Sodium- and chloride-dependent betaine transporter (snf-3), Caenorhabditis elegans

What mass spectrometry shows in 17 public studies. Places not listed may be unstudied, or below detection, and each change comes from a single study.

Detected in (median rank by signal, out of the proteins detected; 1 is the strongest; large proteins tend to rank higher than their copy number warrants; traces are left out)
  L4 larva  #1200 of 6000 (1 study)
  dauer larva  #1600 of 3100 (1 study)
  whole organism  #2100 of 4500 (4 studies, 1300 to 2600)
  whole animal  #2300 of 5500 (2 studies, 2200 to 2500)
  whole body  #2300 of 5200 (6 studies, 1600 to 3300)
  young adult  #2900 of 4900 (3 studies, 770 to 3000)

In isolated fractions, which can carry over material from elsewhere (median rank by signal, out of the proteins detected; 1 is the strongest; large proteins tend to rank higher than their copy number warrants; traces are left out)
  L4 larva, mitochondria  #1300 of 5900 (1 study)

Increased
  whole adult C. elegans worms; day 15 vs day 1 of adulthood, wild type: 1.6x (n=4)
  whole adult Caenorhabditis elegans worms fed E. coli HT115; tif-1A RNAi vs control RNAi at adult day 12: 1.6x (n=5)

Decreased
  whole daf-2(e1370) mutant Caenorhabditis elegans larvae; L3 larvae (exiting dauer) vs dauer larvae: 15x (n=3)
  whole adult C. elegans worms; daf-2(e1370) vs wild type, both at day 15 of adulthood: 1.9x (n=4)

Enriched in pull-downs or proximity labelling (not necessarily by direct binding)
  streptavidin pull-downs of biotinylated proteins from whole L4/young adult Caenorhabditis elegans MP3 strain; SUTU-7::TurboID pull-down in maco-1 mutant vs SEC-61.B TurboID control: 2.3x (n=3)